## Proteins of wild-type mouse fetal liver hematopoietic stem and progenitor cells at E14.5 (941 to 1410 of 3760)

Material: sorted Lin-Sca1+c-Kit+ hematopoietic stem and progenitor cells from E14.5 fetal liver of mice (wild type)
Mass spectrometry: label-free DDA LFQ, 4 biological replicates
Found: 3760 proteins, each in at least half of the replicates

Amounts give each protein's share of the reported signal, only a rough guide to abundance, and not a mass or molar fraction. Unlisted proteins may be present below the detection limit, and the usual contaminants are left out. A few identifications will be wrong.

gene,abundance (ppm),detected in
Trmt112,17,3/4
Rpl39,17,4/4
Itpa,17,4/4
Acads,17,4/4
Clpp,17,4/4
Dnajc2,17,4/4
Puf60,17,4/4
Mbd3,17,4/4
Sf3b1,17,4/4
Ctsg,17,4/4
Eif4g1,17,4/4
Eif2a,16,4/4
Uprt,16,4/4
Tmod3,16,4/4
Jak3,16,3/4
Hmgcr,16,3/4
Nup214,16,4/4
Tor1aip1,16,4/4
Psmd4,16,4/4
Vamp8,16,4/4
Eif1ax,16,4/4
Tma16,16,3/4
Lta4h,16,4/4
Mtarc2,16,4/4
Mrps35,16,4/4
Glrx3,16,4/4
Chordc1,16,4/4
Htt,16,4/4
Eif3j1/Eif3j2,16,4/4
Psmb7,16,4/4
Erap1,16,4/4
Psmb10,16,4/4
Mecr,16,3/4
Lsm14a,16,4/4
Acadm,16,4/4
Psma3,16,4/4
Rpa2,16,4/4
Pam16,16,4/4
Prmt5,16,4/4
Srsf10,16,4/4
Rbm39,16,4/4
Ctcf,16,4/4
Dcn,16,2/4
Actn1,16,4/4
Hnf4a,15,4/4
Uqcrq,15,4/4
Dnajb11,15,4/4
Mest,15,4/4
Ivd,15,4/4
Sh3gl1,15,4/4
Olfml3,15,4/4
Rac1,15,4/4
Ubqln4,15,4/4
Copa,15,4/4
Pgrmc1,15,4/4
Eif4b,15,4/4
Samd9l,15,2/4
Slc3a2,15,4/4
Srp54,15,4/4
Masp1,15,3/4
Hps6,15,3/4
Mrps27,15,4/4
Ggh,15,4/4
Ube2n,15,4/4
Nutf2,15,4/4
Pfas,15,4/4
C5,15,4/4
Calu,15,4/4
Ehhadh,15,3/4
Tpm2,15,3/4
Sec61a1,15,4/4
Exosc6,15,2/4
Sash3,15,4/4
Anxa1,15,4/4
Copg1,15,4/4
Suclg1,14,4/4
Polr2h,14,4/4
Bin2,14,4/4
Sord,14,4/4
Cdo1,14,3/4
Iqgap2,14,4/4
Cox7a2,14,4/4
Pafah1b2,14,4/4
Stat1,14,4/4
Ap2a2,14,4/4
Metap2,14,4/4
Parp12,14,3/4
Psmd13,14,4/4
Elp3,14,4/4
Gnb2,14,4/4
Vps13c,14,2/4
Tmem214,14,4/4
Thrap3,14,4/4
Iqsec1,14,4/4
Fyco1,14,2/4
Wdr76,14,4/4
Abracl,14,4/4
Cpsf6,14,4/4
Dennd4c,14,4/4
Tpd52l2,14,4/4
Lasp1,14,4/4
Cherp,14,4/4
Spn,14,4/4
Tnpo1,14,4/4
Picalm,14,4/4
Ttn,13,4/4
Cenpe,13,4/4
Cnpy2,13,4/4
RTRAF,13,4/4
Mogs,13,4/4
Dnajc9,13,4/4
Smarcc2,13,4/4
Vat1,13,4/4
Top2b,13,4/4
Abcc6,13,4/4
Cndp2,13,4/4
Cdh11,13,4/4
Coro7,13,4/4
Fip1l1,13,4/4
Trnt1,13,4/4
Aldh9a1,13,4/4
Acin1,13,4/4
Btf3l4,13,4/4
Ranbp2,13,4/4
Clns1a,13,4/4
Fundc2,13,3/4
Cmpk1,13,4/4
Kif20b,13,4/4
Hal,13,4/4
Arhgef2,13,4/4
Cdh1,13,4/4
Slc2a3,13,4/4
Zfyve26,13,3/4
Copb2,13,4/4
Vac14,13,4/4
Snw1,13,4/4
Arl1,13,4/4
Pelo,13,4/4
Rpa3,13,4/4
Atr,13,4/4
Srp14,13,4/4
Ndufs8,13,4/4
Mcph1,13,3/4
Sbno1,13,4/4
Psap,13,4/4
Mrpl12,13,4/4
Fmnl1,13,4/4
Q91V76,13,4/4
Tcp11l2,12,4/4
Hsph1,12,4/4
Pfdn1,12,4/4
Ecpas,12,4/4
Arcn1,12,4/4
Ccnk,12,3/4
Apobec3,12,4/4
Sympk,12,4/4
Tcf12,12,3/4
Sting1,12,4/4
Umps,12,4/4
Kctd12,12,4/4
Trmt11,12,3/4
Igbp1,12,4/4
Dnajc8,12,4/4
Chchd3,12,3/4
Hddc2,12,4/4
Atg2a,12,4/4
Ubap2l,12,3/4
Mff,12,4/4
Serping1,12,4/4
Washc2,12,4/4
Ndufb10,12,4/4
Suz12,12,4/4
Uchl3,12,4/4
Ppp6r3,12,4/4
Bcs1l,12,4/4
Rfc1,12,4/4
Dcakd,12,4/4
Rbm14,12,4/4
Lrrc47,12,4/4
Oasl1,12,3/4
Cpox,12,4/4
Plec,12,4/4
F5,12,4/4
Sin3a,12,4/4
Pycr2,12,4/4
Btk,12,4/4
Isyna1,11,4/4
Hcfc1,11,4/4
Raly,11,4/4
Dysf,11,3/4
Chmp2a,11,2/4
Gtf2e2,11,4/4
Akap12,11,4/4
Cyb5b,11,4/4
Timm23,11,4/4
Slc23a1,11,4/4
Casp8,11,4/4
Nherf1,11,4/4
Gatm,11,4/4
Tcea1,11,4/4
Itgb1,11,4/4
Usp25,11,3/4
Pfdn2,11,4/4
Ndufa13,11,4/4
Dynlrb1,11,2/4
Drg1,11,4/4
Sh3bgrl,11,4/4
Bloc1s2,11,4/4
Grhpr,11,4/4
Paip2,11,4/4
Bub3,11,4/4
Ptcd3,11,4/4
Fbn1,11,3/4
Upf1,11,4/4
Comt,11,3/4
Grk2,11,4/4
Arf4,11,4/4
Sugt1,11,4/4
Gss,11,4/4
P10404,11,4/4
Atox1,10,4/4
Degs1,10,4/4
Ccar2,10,4/4
Usp14,10,4/4
Acot1,10,4/4
Cops3,10,4/4
Ctbp1,10,4/4
Siglec1,10,3/4
Clic4,10,4/4
Ubxn1,10,4/4
Hsd17b10,10,4/4
Arid1b,10,4/4
Tf,10,4/4
Ipo7,10,4/4
Papss1,10,4/4
Pak2,10,4/4
Vcpip1,10,3/4
Babam2,10,4/4
Tfrc,9.9,4/4
Nifk,9.9,4/4
Gtf3c2,9.9,2/4
Gstm7,9.8,4/4
Ubqln1,9.8,4/4
Trmu,9.8,4/4
Tomm70,9.8,4/4
Fxr1,9.8,4/4
Plod3,9.8,4/4
Shmt1,9.8,4/4
Lman2,9.7,4/4
Il16,9.7,4/4
Ehd3,9.7,4/4
Lsg1,9.7,2/4
Pfdn5,9.7,4/4
Rprd1b,9.7,4/4
Pik3r6,9.7,4/4
Dlst,9.6,4/4
Bzw2,9.6,4/4
Ripk2,9.6,4/4
Gspt1,9.6,4/4
Brd2,9.5,4/4
Ubqln2,9.5,4/4
Tubg1/Tubg2,9.5,4/4
Ipo9,9.5,4/4
Eml5,9.5,4/4
Sec23b,9.5,4/4
Tln2,9.5,4/4
Wdr46,9.5,4/4
Crip2,9.4,3/4
Vps35,9.4,4/4
Spcs1,9.4,3/4
Exosc5,9.4,4/4
Ostc,9.4,4/4
Vps45,9.3,4/4
Gtf2e1,9.3,4/4
Esrp2,9.3,2/4
Fnta,9.3,4/4
Hmox1,9.2,4/4
Asph,9.2,4/4
Atp6v1h,9.2,4/4
Ddx18,9.2,4/4
Snrnp40,9.2,4/4
Apeh,9.2,4/4
Adprh,9.1,4/4
Actr1a,9.1,4/4
Prpf40a,9.1,4/4
Bid,9.1,4/4
Rnps1,9.1,4/4
Epb41l3,9.1,4/4
Abcb10,9.1,4/4
Ckap4,9.1,4/4
Myo1g,9,4/4
Cryz,9,3/4
Ube2d3/Ube2d2,9,4/4
Proser2,9,2/4
Slk,9,4/4
Lonp2,9,4/4
Pf4,8.9,3/4
Ccdc12,8.9,4/4
Akr1b7,8.9,4/4
Sec13,8.9,4/4
Ero1a,8.9,4/4
Rab18,8.9,4/4
Dnpep,8.9,4/4
Cdk6,8.8,3/4
Cmtr1,8.8,3/4
Acsf2,8.8,4/4
Dst,8.8,4/4
Eif3k,8.8,4/4
Atp11c,8.8,4/4
Septin7,8.8,4/4
Mrpl15,8.8,4/4
Zmat2,8.8,4/4
Psmb4,8.7,4/4
Sms,8.7,4/4
Ctnnbl1,8.7,4/4
Sec61b,8.7,4/4
Fn1,8.7,4/4
Myh10,8.7,4/4
Mrpl28,8.6,4/4
Msh6,8.6,4/4
Qtrt1,8.6,4/4
Nat10,8.5,4/4
Myo6,8.5,4/4
Map3k2,8.5,4/4
Cstf2,8.5,4/4
Tars1,8.5,4/4
Igf2bp2,8.5,4/4
Usp47,8.5,3/4
Polr3b,8.5,2/4
Sf3a2,8.5,4/4
Ncln,8.4,4/4
Fbxw8,8.4,3/4
Oas1a,8.4,4/4
Csnk2b,8.4,4/4
Tcof1,8.4,4/4
Smarcb1,8.3,4/4
Pgm1,8.3,4/4
Pitrm1,8.3,4/4
Stk10,8.3,4/4
Arrb1,8.3,4/4
Yme1l1,8.2,4/4
Slc25a23,8.2,3/4
Raf1,8.2,3/4
Ifit1,8.2,4/4
Cntrl,8.2,4/4
Nedd4,8.2,4/4
Rrm2,8.2,4/4
Mmp2,8.1,2/4
Polr2e,8.1,4/4
Rhog,8.1,4/4
Ube2g1,8.1,4/4
Pqbp1,8.1,4/4
Akr7a2,8.1,4/4
Tm9sf4,8.1,3/4
Uba6,8.1,4/4
Ckb,8.1,4/4
Cavin2,8,4/4
Septin11,8,4/4
Acyp1,8,4/4
Uchl5,8,4/4
Acat2,8,4/4
Lmnb2,8,4/4
Nup98,8,4/4
Actr8,7.9,2/4
Psmd5,7.9,4/4
Pygb,7.9,4/4
Mars1,7.9,4/4
Svil,7.8,4/4
Asns,7.8,4/4
Aaas,7.8,4/4
Lsm4,7.8,4/4
Tst,7.8,4/4
Nol7,7.8,4/4
Rad54l,7.8,4/4
Nmt1,7.7,4/4
Napa,7.7,4/4
Cd34,7.7,4/4
Rnaseh2a,7.7,4/4
Naga,7.7,4/4
Ctsc,7.6,4/4
Sil1,7.6,4/4
Tbc1d4,7.6,4/4
Pip5k1a,7.6,3/4
Septin1,7.6,4/4
Map2k6,7.6,4/4
Nup62,7.6,4/4
Fbn2,7.6,2/4
Mrpl39,7.6,4/4
Spag7,7.6,4/4
Nxf1,7.6,4/4
Iars1,7.5,4/4
Dpf2,7.5,4/4
Mmachc,7.5,4/4
Lrrc40,7.5,4/4
Birc5,7.5,3/4
Clu,7.5,3/4
Hspa12b,7.5,4/4
Vwa5a,7.5,4/4
Eef1e1,7.5,4/4
Fis1,7.5,4/4
Ehmt1,7.5,4/4
Ube3a,7.4,4/4
Rigi,7.4,4/4
Ap2a1,7.4,4/4
Derl2,7.4,4/4
Uhrf1,7.4,4/4
Adrm1,7.3,4/4
Tmem9b,7.3,3/4
Kdm5c,7.3,4/4
Ctsz,7.3,4/4
Pnn,7.2,4/4
Add2,7.2,2/4
Nsun5,7.2,3/4
Frg1,7.1,2/4
Ndufb7,7.1,4/4
Acss2,7.1,2/4
Tdrd7,7.1,3/4
Parp14,7.1,4/4
Hspbp1,7.1,4/4
Dus3l,7.1,4/4
Cfap20,7.1,4/4
Smc5,7.1,4/4
Adar,7.1,3/4
Cpb2,7.1,4/4
Fuom,7.1,4/4
Lysmd3,7,2/4
Ech1,7,4/4
Nmral1,7,4/4
Epb41,7,4/4
Hkdc1,7,4/4
Pepd,7,4/4
As3mt,7,4/4
Psd4,7,3/4
Stat5b,7,4/4
Gmpr,7,4/4
Ric8a,7,4/4
Anxa4,6.9,3/4
Bag1,6.9,2/4
Xrn1,6.9,4/4
Elmo1,6.9,4/4
Cops2,6.9,4/4
Tpp2,6.9,4/4
Cp,6.9,2/4
Hagh,6.9,3/4
Tsen34,6.9,4/4
Ndufs7,6.9,4/4
Colgalt1,6.9,4/4
Nanp,6.8,4/4
Ptgr3,6.8,3/4
Galnt4,6.8,4/4
Ppic,6.8,3/4
Krt18,6.8,3/4
Rfc5,6.8,4/4
Fastkd1,6.8,2/4
Kif5b,6.8,4/4
Ecm1,6.8,3/4
Itga6,6.7,4/4
Zc3h4,6.7,4/4
Atl2,6.7,4/4
Rsu1,6.7,4/4
Strap,6.7,4/4
Kif27,6.7,2/4
Fbxw5,6.7,4/4
Abcc9,6.7,2/4
Shank3,6.7,4/4
Mat2b,6.7,4/4
Aldh4a1,6.7,4/4
Tmed5,6.6,4/4
Ndufa3,6.6,4/4
Apmap,6.6,4/4